**Fasciclin-2 (Fas2) in Drosophila melanogaster [P34082]**

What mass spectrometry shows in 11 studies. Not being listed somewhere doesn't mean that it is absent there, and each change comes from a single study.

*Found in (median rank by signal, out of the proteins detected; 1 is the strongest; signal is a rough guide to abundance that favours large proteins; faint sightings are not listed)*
  head [rank 760 of 5300 (3 studies, 500 to 1500)]
  larva [rank 960 of 5100 (2 studies, 770 to 1100)]
  prepupa [rank 1500 of 6900 (1 study)]
  whole body [rank 1400 of 4900 (2 studies)]
  flight muscle [rank 1300 of 2200 (1 study)]
  midgut [rank 1700 of 2400 (1 study)]
  testis [rank 3700 of 5700 (1 study)]

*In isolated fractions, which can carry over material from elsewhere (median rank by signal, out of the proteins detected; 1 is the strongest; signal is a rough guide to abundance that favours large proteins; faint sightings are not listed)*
  brain, mitochondria [rank 270 of 2000 (1 study)]

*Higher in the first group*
  POLγ exonuclease-deficient mtDNA mutator vs tamas wild-type control, in fat body of third instar Drosophila melanogaster larvae: 2× (n=4)

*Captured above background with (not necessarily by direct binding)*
  active TurboID-Rab2 Q65L vs inactive TurboID-Rab2 S20N, in streptavidin pull-downs of biotinylated proteins from flies with pan-neuronal expression of TurboID-Rab2: 7.3× (n=4)